**Protein composition of hindlimb skeletal muscle from chow-fed male ICR mice [1-263 of 2370]**

Skeletal muscle (quadriceps and gastrocnemius) was collected from male ICR mice of normal birth weight. They were weaned at three weeks and fed standard chow for 19 weeks, then fasted overnight before sacrifice. Protein extracts from the individual mice were pooled and labelled with TMT. These animals were the control group in a study of high-fat-diet-induced insulin resistance.

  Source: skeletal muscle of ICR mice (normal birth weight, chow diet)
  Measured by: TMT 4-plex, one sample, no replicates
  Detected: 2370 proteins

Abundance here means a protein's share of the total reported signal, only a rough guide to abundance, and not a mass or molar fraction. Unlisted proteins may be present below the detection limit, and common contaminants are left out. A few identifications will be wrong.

  Ttn – Titin: 8.7%
  Ckm – Creatine kinase M-type: 2.8%
  Atp2a1 – Sarcoplasmic/endoplasmic reticulum calcium ATPase 1: 2%
  Myh4 – Myosin-4: 1.9%
  Pygm – Glycogen phosphorylase, muscle form: 1.7%
  Pvalb – Parvalbumin alpha: 1.3%
  Aldoa – Fructose-bisphosphate aldolase A: 1.2%
  Plec – Plectin: 1.2%
  Eno3 – Beta-enolase: 0.95%
  Pkm – Pyruvate kinase PKM: 0.95%
  Ryr1 – Ryanodine receptor 1: 0.91%
  Pgk1 – Phosphoglycerate kinase 1: 0.88%
  Myom1 – Myomesin-1: 0.8%
  Gapdh – Glyceraldehyde-3-phosphate dehydrogenase: 0.69%
  Pgm1 – Phosphoglucomutase-1: 0.68%
  Atp5f1a – ATP synthase F(1) complex subunit alpha, mitochondrial: 0.65%
  Flnc – Filamin-C: 0.55%
  Mybpc2 – Myosin-binding protein C, fast-type: 0.54%
  Pgam2 – Phosphoglycerate mutase 2: 0.52%
  Gpi – Glucose-6-phosphate isomerase: 0.51%
  Tpi1 – Triosephosphate isomerase: 0.5%
  Obscn – Obscurin: 0.49%
  Mb – Myoglobin: 0.48%
  Ca3 – Carbonic anhydrase 3: 0.47%
  Aco2 – Aconitate hydratase, mitochondrial: 0.47%
  Srl – Sarcalumenin: 0.47%
  Hspa8 – Heat shock cognate 71 kDa protein: 0.45%
  Acta1 – Actin, alpha skeletal muscle: 0.44%
  Myl11 – Myosin regulatory light chain 11: 0.43%
  Actn3 – Alpha-actinin-3: 0.42%
  Ldha – L-lactate dehydrogenase A chain: 0.4%
  Pfkm – ATP-dependent 6-phosphofructokinase, muscle type: 0.39%
  Slc25a4 – ADP/ATP translocase 1: 0.39%
  Myl1 – Myosin light chain 1/3, skeletal muscle isoform: 0.37%
  Uqcrc2 – Cytochrome b-c1 complex subunit 2, mitochondrial: 0.36%
  Atp5f1b – ATP synthase F(1) complex catalytic subunit beta, mitochondrial: 0.33%
  Eef1a2 – Elongation factor 1-alpha 2: 0.32%
  Des – Desmin: 0.32%
  Immt – MICOS complex subunit Mic60: 0.31%
  Hsp90ab1 – Heat shock protein HSP 90-beta: 0.31%
  Ugp2 – UTP--glucose-1-phosphate uridylyltransferase: 0.29%
  Phkb – Phosphorylase b kinase regulatory subunit beta: 0.29%
  Anxa6 – Annexin A6: 0.29%
  Atp1a2 – Sodium/potassium-transporting ATPase subunit alpha-2: 0.28%
  Ywhae – 14-3-3 protein epsilon: 0.27%
  Cs – Citrate synthase, mitochondrial: 0.27%
  Mdh1 – Malate dehydrogenase, cytoplasmic: 0.26%
  Atp5pb – ATP synthase peripheral stalk subunit b, mitochondrial: 0.26%
  Eef2 – Elongation factor 2: 0.26%
  Serpinb6 – Serpin B6: 0.25%
  Gpd1 – Glycerol-3-phosphate dehydrogenase [NAD(+)], cytoplasmic: 0.25%
  Vcl – Vinculin: 0.25%
  Mdh2 – Malate dehydrogenase, mitochondrial: 0.25%
  Dmd – Dystrophin: 0.25%
  Eno1 – Alpha-enolase: 0.24%
  Tpm1 – Tropomyosin alpha-1 chain: 0.24%
  Prdx1 – Peroxiredoxin-1: 0.24%
  Pdha1 – Pyruvate dehydrogenase E1 component subunit alpha, somatic form, mitochondrial: 0.24%
  Phka1 – Phosphorylase b kinase regulatory subunit alpha, skeletal muscle isoform: 0.24%
  Got1 – Aspartate aminotransferase, cytoplasmic: 0.24%
  Got2 – Aspartate aminotransferase, mitochondrial: 0.24%
  Hadha – Trifunctional enzyme subunit alpha, mitochondrial: 0.23%
  Ckmt2 – Creatine kinase S-type, mitochondrial: 0.23%
  Sucla2 – Succinate--CoA ligase [ADP-forming] subunit beta, mitochondrial: 0.23%
  P4hb – Protein disulfide-isomerase: 0.23%
  Cacna2d1 – Voltage-dependent calcium channel subunit alpha-2/delta-1: 0.22%
  Acadvl – Very long-chain specific acyl-CoA dehydrogenase, mitochondrial: 0.22%
  Dync1h1 – Cytoplasmic dynein 1 heavy chain 1: 0.21%
  Myh1 – Myosin-1: 0.21%
  Actn2 – Alpha-actinin-2: 0.21%
  Acadl – Long-chain specific acyl-CoA dehydrogenase, mitochondrial: 0.21%
  Naca – Nascent polypeptide-associated complex subunit alpha, muscle-specific form: 0.21%
  Calm3/Calm2/Calm1 – Calmodulin-3: 0.21%
  Ampd1 – AMP deaminase 1: 0.2%
  Ogdh – 2-oxoglutarate dehydrogenase complex component E1: 0.2%
  Acsl1 – Long-chain-fatty-acid--CoA ligase 1: 0.2%
  Plin4 – Perilipin-4: 0.2%
  Ak1 – Adenylate kinase isoenzyme 1: 0.19%
  Nipsnap2 – Protein NipSnap homolog 2: 0.19%
  Ndufs1 – NADH-ubiquinone oxidoreductase 75 kDa subunit, mitochondrial: 0.19%
  Idh3a – Isocitrate dehydrogenase [NAD] subunit alpha, mitochondrial: 0.19%
  Fasn – Fatty acid synthase: 0.19%
  Vcp – Transitional endoplasmic reticulum ATPase: 0.19%
  Smyd1 – Histone-lysine N-methyltransferase Smyd1: 0.19%
  Sdha – Succinate dehydrogenase [ubiquinone] flavoprotein subunit, mitochondrial: 0.19%
  Hadh – Hydroxyacyl-coenzyme A dehydrogenase, mitochondrial: 0.19%
  Hspa5 – Endoplasmic reticulum chaperone BiP: 0.19%
  Park7 – Parkinson disease protein 7 homolog: 0.18%
  Slc25a12 – Electrogenic aspartate/glutamate antiporter SLC25A12, mitochondrial: 0.18%
  Gpd2 – Glycerol-3-phosphate dehydrogenase, mitochondrial: 0.18%
  Casq1 – Calsequestrin-1: 0.18%
  Clip1 – CAP-Gly domain-containing linker protein 1: 0.18%
  Slc25a3 – Solute carrier family 25 member 3: 0.18%
  Atp5po – ATP synthase peripheral stalk subunit OSCP, mitochondrial: 0.18%
  Gstm1 – Glutathione S-transferase Mu 1: 0.18%
  Hspa9 – Stress-70 protein, mitochondrial: 0.17%
  Sdhb – Succinate dehydrogenase [ubiquinone] iron-sulfur subunit, mitochondrial: 0.17%
  Fh – Fumarate hydratase, mitochondrial: 0.17%
  Dld – Dihydrolipoyl dehydrogenase, mitochondrial: 0.17%
  Adss1 – Adenylosuccinate synthetase isozyme 1: 0.17%
  Dysf – Dysferlin: 0.17%
  Atp5pd – ATP synthase peripheral stalk subunit d, mitochondrial: 0.16%
  Cpt1b – Carnitine O-palmitoyltransferase 1, muscle isoform: 0.15%
  Sptan1 – Spectrin alpha chain, non-erythrocytic 1: 0.15%
  Cox4i1 – Cytochrome c oxidase subunit 4 isoform 1, mitochondrial: 0.15%
  Vdac1 – Non-selective voltage-gated ion channel VDAC1: 0.15%
  Bin1 – Myc box-dependent-interacting protein 1: 0.15%
  Hbb-b1 – Hemoglobin subunit beta-1: 0.15%
  Vim – Vimentin: 0.15%
  Nme2 – Nucleoside diphosphate kinase B: 0.15%
  Lama2 – Laminin subunit alpha-2: 0.15%
  Sod2 – Superoxide dismutase [Mn], mitochondrial: 0.15%
  Crat – Carnitine O-acetyltransferase: 0.15%
  Nnt – NAD(P) transhydrogenase, mitochondrial: 0.15%
  Ywhab – 14-3-3 protein beta/alpha: 0.15%
  Hspd1 – 60 kDa heat shock protein, mitochondrial: 0.15%
  Hba – Hemoglobin subunit alpha: 0.14%
  Cycs – Cytochrome c, somatic: 0.14%
  Atp5f1c – ATP synthase F(1) complex subunit gamma, mitochondrial: 0.14%
  Jph2 – Junctophilin-2: 0.14%
  Serpina3k – Serine protease inhibitor A3K: 0.14%
  Ndufa4 – Cytochrome c oxidase subunit NDUFA4: 0.14%
  Rdx – Radixin: 0.14%
  Stip1 – Stress-induced-phosphoprotein 1: 0.14%
  Sod1 – Superoxide dismutase [Cu-Zn]: 0.14%
  Hadhb – Trifunctional enzyme subunit beta, mitochondrial: 0.14%
  Fabp4 – Fatty acid-binding protein, adipocyte: 0.14%
  Etfa – Electron transfer flavoprotein subunit alpha, mitochondrial: 0.13%
  Apoa1 – Apolipoprotein A-I: 0.13%
  Myl2 – Myosin regulatory light chain 2, ventricular/cardiac muscle isoform: 0.13%
  Cacna1s – Voltage-dependent L-type calcium channel subunit alpha-1S: 0.13%
  Npepps – Puromycin-sensitive aminopeptidase: 0.13%
  Phkg1 – Phosphorylase b kinase gamma catalytic chain, skeletal muscle/heart isoform: 0.13%
  Ndufv1 – NADH dehydrogenase [ubiquinone] flavoprotein 1, mitochondrial: 0.13%
  Cmya5 – Cardiomyopathy-associated protein 5: 0.13%
  Gys1 – Glycogen [starch] synthase, muscle: 0.13%
  Tnnc2 – Troponin C, skeletal muscle: 0.13%
  Hk2 – Hexokinase-2: 0.13%
  Acadm – Medium-chain specific acyl-CoA dehydrogenase, mitochondrial: 0.13%
  Pdhb – Pyruvate dehydrogenase E1 component subunit beta, mitochondrial: 0.12%
  Etfdh – Electron transfer flavoprotein-ubiquinone oxidoreductase, mitochondrial: 0.12%
  Pebp1 – Phosphatidylethanolamine-binding protein 1: 0.12%
  Capn1 – Calpain-1 catalytic subunit: 0.12%
  Ldb3 – LIM domain-binding protein 3: 0.12%
  Lrpprc – Leucine-rich PPR motif-containing protein, mitochondrial: 0.12%
  Uba52/Rps27a/Ubb/… – Ubiquitin-ribosomal protein eL40 fusion protein: 0.12%
  Tuba1c/Tuba1a/Tuba1b – Tubulin alpha-1C chain: 0.12%
  Eef1g – Elongation factor 1-gamma: 0.12%
  Anxa2 – Annexin A2: 0.12%
  Lamc1 – Laminin subunit gamma-1: 0.12%
  Fabp3 – Fatty acid-binding protein, heart: 0.12%
  Uqcrc1 – Cytochrome b-c1 complex subunit 1, mitochondrial: 0.11%
  Serpina1a/Serpina1c – Alpha-1-antitrypsin 1-1: 0.11%
  Vdac2 – Non-selective voltage-gated ion channel VDAC2: 0.11%
  Ldhb – L-lactate dehydrogenase B chain: 0.11%
  Acaa2 – 3-ketoacyl-CoA thiolase, mitochondrial: 0.11%
  Mylk2 – Myosin light chain kinase 2, skeletal/cardiac muscle: 0.11%
  Akr1b1 – Aldo-keto reductase family 1 member B1: 0.11%
  Tnni2 – Troponin I, fast skeletal muscle: 0.11%
  Eprs1 – Bifunctional glutamate/proline--tRNA ligase: 0.11%
  Eif4a2 – Eukaryotic initiation factor 4A-II: 0.11%
  Hspa4 – Heat shock 70 kDa protein 4: 0.11%
  Acat1 – Acetyl-CoA acetyltransferase, mitochondrial: 0.11%
  Calr – Calreticulin: 0.11%
  Oxct1 – Succinyl-CoA:3-ketoacid coenzyme A transferase 1, mitochondrial: 0.1%
  Tagln – Transgelin: 0.1%
  Eif4g1 – Eukaryotic translation initiation factor 4 gamma 1: 0.1%
  Uba1 – Ubiquitin-like modifier-activating enzyme 1: 0.1%
  Vdac3 – Non-selective voltage-gated ion channel VDAC3: 0.1%
  Flna – Filamin-A: 0.1%
  Tln1 – Talin-1: 0.1%
  Fbp2 – Fructose-1,6-bisphosphatase isozyme 2: 0.099%
  Cox5b – Cytochrome c oxidase subunit 5B, mitochondrial: 0.099%
  Lmna – Prelamin-A/C: 0.099%
  Atp5pf – ATP synthase peripheral stalk subunit F6, mitochondrial: 0.098%
  Ndufa9 – NADH dehydrogenase [ubiquinone] 1 alpha subcomplex subunit 9, mitochondrial: 0.098%
  Sptbn1 – Spectrin beta chain, non-erythrocytic 1: 0.098%
  Trim72 – Tripartite motif-containing protein 72: 0.098%
  Dlat – Dihydrolipoyllysine-residue acetyltransferase component of pyruvate dehydrogenase complex, mitochondrial: 0.097%
  Unc45b – Protein unc-45 homolog B: 0.096%
  Idh3g – Isocitrate dehydrogenase [NAD] subunit gamma 1, mitochondrial: 0.096%
  Dlst – Dihydrolipoyllysine-residue succinyltransferase component of 2-oxoglutarate dehydrogenase complex, mitochondrial: 0.096%
  Me1 – NADP-dependent malic enzyme: 0.095%
  Cpt2 – Carnitine O-palmitoyltransferase 2, mitochondrial: 0.094%
  Phb2 – Prohibitin-2: 0.094%
  Aldh4a1 – Delta-1-pyrroline-5-carboxylate dehydrogenase, mitochondrial: 0.094%
  Idh2 – Isocitrate dehydrogenase [NADP], mitochondrial: 0.093%
  Mpz – Myelin protein P0: 0.093%
  Lum – Lumican: 0.092%
  Dars1 – Aspartate--tRNA ligase, cytoplasmic: 0.092%
  Etfb – Electron transfer flavoprotein subunit beta: 0.091%
  Cfl2 – Cofilin-2: 0.091%
  Jph1 – Junctophilin-1: 0.091%
  Psmc2 – 26S proteasome regulatory subunit 7: 0.091%
  Ndufa7 – NADH dehydrogenase [ubiquinone] 1 alpha subcomplex subunit 7: 0.09%
  Apoa4 – Apolipoprotein A-IV: 0.09%
  Coq9 – Ubiquinone biosynthesis protein COQ9, mitochondrial: 0.089%
  Hibch – 3-hydroxyisobutyryl-CoA hydrolase, mitochondrial: 0.089%
  Synm – Synemin: 0.088%
  C3 – Complement C3: 0.087%
  Aldh6a1 – Methylmalonate-semialdehyde/malonate-semialdehyde dehydrogenase [acylating], mitochondrial: 0.086%
  Pzp – Pregnancy zone protein: 0.086%
  Cyc1 – Cytochrome c1, heme protein, mitochondrial: 0.085%
  Padi2 – Protein-arginine deiminase type-2: 0.085%
  Nefl – Neurofilament light polypeptide: 0.084%
  Cltc – Clathrin heavy chain 1: 0.084%
  Glud1 – Glutamate dehydrogenase 1, mitochondrial: 0.084%
  Uqcrfs1 – Cytochrome b-c1 complex subunit Rieske, mitochondrial: 0.084%
  Lta4h – Leukotriene A-4 hydrolase: 0.083%
  Speg – Striated muscle-specific serine/threonine-protein kinase: 0.083%
  Cav1 – Caveolin-1: 0.083%
  Hsp90b1 – Endoplasmin: 0.083%
  Acads – Short-chain specific acyl-CoA dehydrogenase, mitochondrial: 0.083%
  Pbxip1 – Pre-B-cell leukemia transcription factor-interacting protein 1: 0.083%
  Ppp1r3a – Protein phosphatase 1 regulatory subunit 3A: 0.082%
  Klhl41 – Kelch-like protein 41: 0.082%
  Nefm – Neurofilament medium polypeptide: 0.08%
  Anxa11 – Annexin A11: 0.08%
  Ppp3ca – Protein phosphatase 3 catalytic subunit alpha: 0.08%
  Fbn1 – Fibrillin-1: 0.08%
  Adsl – Adenylosuccinate lyase: 0.079%
  Pitpna – Phosphatidylinositol transfer protein alpha isoform: 0.079%
  Wdr1 – WD repeat-containing protein 1: 0.078%
  Chchd3 – MICOS complex subunit Mic19: 0.078%
  Lamb2 – Laminin subunit beta-2: 0.078%
  Psmd2 – 26S proteasome non-ATPase regulatory subunit 2: 0.078%
  Acot2 – Acyl-coenzyme A thioesterase 2, mitochondrial: 0.077%
  Cavin1 – Caveolae-associated protein 1: 0.077%
  Acyp2 – Acylphosphatase-2: 0.077%
  Cct8 – T-complex protein 1 subunit theta: 0.077%
  Ube2l3 – Ubiquitin-conjugating enzyme E2 L3: 0.077%
  Trdn – Triadin: 0.077%
  Cox7c – Cytochrome c oxidase subunit 7C, mitochondrial: 0.076%
  Ndufa10 – NADH dehydrogenase [ubiquinone] 1 alpha subcomplex subunit 10, mitochondrial: 0.076%
  Ppp2r1a – Serine/threonine-protein phosphatase 2A 65 kDa regulatory subunit A alpha isoform: 0.075%
  Paics – Bifunctional phosphoribosylaminoimidazole carboxylase/phosphoribosylaminoimidazole succinocarboxamide synthetase: 0.075%
  Map4 – Microtubule-associated protein 4: 0.075%
  Ddb1 – DNA damage-binding protein 1: 0.075%
  Prdx2 – Peroxiredoxin-2: 0.075%
  Bag3 – BAG family molecular chaperone regulator 3: 0.075%
  Usp5 – Ubiquitin carboxyl-terminal hydrolase 5: 0.075%
  Ndufv2 – NADH dehydrogenase [ubiquinone] flavoprotein 2, mitochondrial: 0.075%
  Rpn1 – Dolichyl-diphosphooligosaccharide--protein glycosyltransferase subunit 1: 0.074%
  Gatd3 – Glutamine amidotransferase-like class 1 domain-containing protein 3, mitochondrial: 0.074%
  Slc25a20 – Mitochondrial carnitine/acylcarnitine carrier protein: 0.074%
  Gars1 – Glycine--tRNA ligase: 0.074%
  Ndufc2 – NADH dehydrogenase [ubiquinone] 1 subunit C2: 0.073%
  Pcca – Propionyl-CoA carboxylase alpha chain, mitochondrial: 0.073%
  Cul5 – Cullin-5: 0.073%
  Aamdc – Mth938 domain-containing protein: 0.072%
  Cacnb1 – Voltage-dependent L-type calcium channel subunit beta-1: 0.072%
  Prkaca – cAMP-dependent protein kinase catalytic subunit alpha: 0.072%
  Oplah – 5-oxoprolinase: 0.071%
  Fhl1 – Four and a half LIM domains protein 1: 0.071%
  Rps3a – Small ribosomal subunit protein eS1: 0.07%
  Eci1 – Enoyl-CoA delta isomerase 1, mitochondrial: 0.07%
  Sptb – Spectrin beta chain, erythrocytic: 0.07%
  Ncl – Nucleolin: 0.07%
  Anxa5 – Annexin A5: 0.069%
  Prkar2a – cAMP-dependent protein kinase type II-alpha regulatory subunit: 0.069%
  Tubb4b/Tubb4a – Tubulin beta-4B chain: 0.069%
  Ktn1 – Kinectin: 0.069%
  Ndrg2 – Protein NDRG2: 0.069%

The list is typical of fast glycolytic muscle: myosin-4, parvalbumin, SERCA1, alpha-actinin-3, fast-type myosin-binding protein C, beta-enolase and muscle phosphoglycerate mutase, together with creatine kinase M and glycogen phosphorylase. The giant sarcomeric protein titin ranks first, which intensity-based measures tend to favour for very large proteins. Albumin and serotransferrin come from blood in the tissue.